Title: SPD_0094, DUF4097 domain-containing protein in Streptococcus pneumoniae [A0A0H2ZLW1]

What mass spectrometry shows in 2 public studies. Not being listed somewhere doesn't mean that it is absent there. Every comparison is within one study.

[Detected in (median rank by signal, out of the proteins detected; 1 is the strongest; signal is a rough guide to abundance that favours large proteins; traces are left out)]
• cultured cells [no. 820 of 1300 (1 study)]

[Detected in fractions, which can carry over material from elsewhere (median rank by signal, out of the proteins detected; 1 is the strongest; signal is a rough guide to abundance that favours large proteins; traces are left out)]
• cultured cells, extracellular vesicles [no. 180 of 660 (1 study)]

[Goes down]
• SPD_0839 overexpression vs empty plasmid control — Streptococcus pneumoniae serotype 2 strain D39 cells — 1.6-fold (n=3)